**Proteins co-purifying with tagged shugoshin (Sgo1) from benomyl-arrested budding yeast**

Shugoshin (Sgo1) is a pericentromeric chromatin protein that recruits protein phosphatase 2A with its Rts1 regulatory subunit and helps sense tension between sister kinetochores during mitosis. Sgo1 carrying a His and FLAG tag was affinity-purified from Saccharomyces cerevisiae cells arrested in mitosis with the microtubule poison benomyl. Co-purifying proteins were compared with a mock purification from cells expressing untagged Sgo1, so enriched proteins are candidate Sgo1 partners.

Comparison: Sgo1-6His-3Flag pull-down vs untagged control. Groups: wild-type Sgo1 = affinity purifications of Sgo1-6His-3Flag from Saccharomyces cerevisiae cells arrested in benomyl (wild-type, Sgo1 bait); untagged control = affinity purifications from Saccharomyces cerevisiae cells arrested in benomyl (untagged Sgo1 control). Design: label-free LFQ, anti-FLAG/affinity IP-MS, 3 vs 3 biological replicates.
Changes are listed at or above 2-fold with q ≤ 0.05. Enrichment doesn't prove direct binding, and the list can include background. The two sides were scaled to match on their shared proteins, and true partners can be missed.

Of 397 proteins compared, 82 were enriched.

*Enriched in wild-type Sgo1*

| gene name | protein | fold change |
| --- | --- | --- |
| SGO1 | Shugoshin | 800-fold |
| TOP2 | DNA topoisomerase 2 | 94-fold |
| SPT16 | FACT complex subunit SPT16 | 43-fold |
| HTA2/HTA1 | Histone H2A.2 | 16-fold |
| HHF1 | Histone H4 | 15-fold |
| POB3 | FACT complex subunit POB3 | 13-fold |
| HTB2 | Histone H2B.2 | 12-fold |
| RRP12 | Ribosomal RNA-processing protein 12 | 11-fold |
| BOI1 | BEM1-interacting protein 1 | 7.9-fold |
| JIP5 | WD repeat-containing protein JIP5 | 7.4-fold |
| MAK5 | ATP-dependent RNA helicase MAK5 | 6.1-fold |
| RLP7 | Ribosome biogenesis protein RLP7 | 5.3-fold |
| DBP10 | ATP-dependent RNA helicase DBP10 | 5.3-fold |
| HHO1 | Histone H1 | 5.3-fold |
| NSA1 | Ribosome biogenesis protein NSA1 | 5.3-fold |
| NAN1 | NET1-associated nuclear protein 1 | 4.8-fold |
| NOP13 | Nucleolar protein 13 | 4.7-fold |
| YTM1 | Ribosome biogenesis protein YTM1 | 4.6-fold |
| RPF2 | Ribosome biogenesis protein RPF2 | 4.2-fold |
| ALK1 | Serine/threonine-protein kinase Haspin homolog ALK1 | 4-fold |
| SPB1 | 27S pre-rRNA (guanosine(2922)-2'-O)-methyltransferase | 3.9-fold |
| RFC3 | Replication factor C subunit 3 | 3.8-fold |
| PUF6 | Pumilio homology domain family member 6 | 3.6-fold |
| NOP7 | Pescadillo homolog | 3.5-fold |
| NUG1 | Nuclear GTP-binding protein NUG1 | 3.3-fold |
| NOG1 | Nucleolar GTP-binding protein 1 | 2.5-fold |
| RPL19B/RPL19A | Large ribosomal subunit protein eL19 | 2.5-fold |
| RPL16A | Large ribosomal subunit protein uL13A | 2.2-fold |
| RPL3 | Large ribosomal subunit protein uL3 | 2-fold |

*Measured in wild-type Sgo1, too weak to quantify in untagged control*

| symbol | protein name | replicates detected |
| --- | --- | --- |
| ISW1 | ISWI chromatin-remodeling complex ATPase ISW1 | 3/3 |
| RTS1 | Serine/threonine-protein phosphatase 2A 56 kDa regulatory subunit delta isoform | 3/3 |
| TPD3 | Protein phosphatase PP2A regulatory subunit A | 3/3 |
| YTA7 | ATPase histone chaperone YTA7 | 3/3 |
| PPH22 | Serine/threonine-protein phosphatase PP2A-2 catalytic subunit | 3/3 |
| SMC2 | Structural maintenance of chromosomes protein 2 | 3/3 |
| IOC2 | ISWI one complex protein 2 | 3/3 |
| CHD1 | Chromo domain-containing protein 1 | 3/3 |
| YCG1 | Condensin complex subunit 3 | 3/3 |
| SMC4 | Structural maintenance of chromosomes protein 4 | 3/3 |
| IOC3 | ISWI one complex protein 3 | 3/3 |
| STU1 | Protein STU1 | 3/3 |
| RFC1 | Replication factor C subunit 1 | 3/3 |
| STH1 | Nuclear protein STH1/NPS1 | 3/3 |
| RSC8 | Chromatin structure-remodeling complex protein RSC8 | 3/3 |
| HTZ1 | Histone H2A.Z | 3/3 |
| PDS5 | Sister chromatid cohesion protein PDS5 | 3/3 |
| NDC80 | Kinetochore protein NDC80 | 3/3 |
| BRN1 | Condensin complex subunit 2 | 3/3 |
| IOC4 | ISWI one complex protein 4 | 3/3 |
| HOS3 | Histone deacetylase HOS3 | 3/3 |
| PPH21 | Serine/threonine-protein phosphatase PP2A-1 catalytic subunit | 3/3 |
| MCD1 | Sister chromatid cohesion protein 1 | 3/3 |
| SPC105 | Outer kinetochore KNL1 complex subunit SPC105 | 3/3 |
| NPL6 | Chromatin structure-remodeling complex subunit RSC7 | 3/3 |
| SPC110 | Spindle pole body component 110 | 3/3 |
| RFC5 | Replication factor C subunit 5 | 3/3 |
| RCO1 | Transcriptional regulatory protein RCO1 | 3/3 |
| BUB1 | Spindle assembly checkpoint serine/threonine-protein kinase BUB1 | 3/3 |
| CMR1 | DNA damage-binding protein CMR1 | 3/3 |
| OSH3 | Oxysterol-binding protein homolog 3 | 3/3 |
| NSA2 | Ribosome biogenesis protein NSA2 | 3/3 |
| RSC4 | Chromatin structure-remodeling complex subunit RSC4 | 3/3 |
| YCS4 | Condensin complex subunit 1 | 3/3 |
| RSC3 | Chromatin structure-remodeling complex protein RSC3 | 3/3 |
| RPO21 | DNA-directed RNA polymerase II subunit RPB1 | 3/3 |
| SEN1 | Helicase SEN1 | 3/3 |
| RSC58 | Chromatin structure-remodeling complex protein RSC58 | 3/3 |
| RFC2 | Replication factor C subunit 2 | 3/3 |
| EAF3 | Chromatin modification-related protein EAF3 | 3/3 |
| RFC4 | Replication factor C subunit 4 | 3/3 |
| RPP2B | Large ribosomal subunit protein P2B | 3/3 |
| SUM1 | Suppressor of mar1-1 protein | 3/3 |
| MPS1 | Serine/threonine-protein kinase MPS1 | 3/3 |
| RSC6 | Chromatin structure-remodeling complex protein RSC6 | 3/3 |
| MOD5 | tRNA dimethylallyltransferase | 3/3 |
| RSC2 | Chromatin structure-remodeling complex subunit RSC2 | 3/3 |
| RSC9 | Chromatin structure-remodeling complex subunit RSC9 | 3/3 |
| STU2 | Protein STU2 | 3/3 |
| RPP2A | Large ribosomal subunit protein P2A | 3/3 |
| NOC4 | Nucleolar complex protein 4 | 3/3 |
| ARP9 | Actin-like protein ARP9 | 3/3 |
| RRP3 | ATP-dependent rRNA helicase RRP3 | 3/3 |

The PP2A holoenzyme subunits Rts1, Tpd3 and Pph22 and the condensin subunits Smc2, Smc4 and Ycg1 were detected only with tagged Sgo1, in line with its known roles in pericentromeres. Histones, topoisomerase II, the FACT complex and ISW1 remodelling complex components point to co-purifying chromatin. Ribosome biogenesis factors, which often bind affinity resins nonspecifically, are also enriched and may not be direct partners.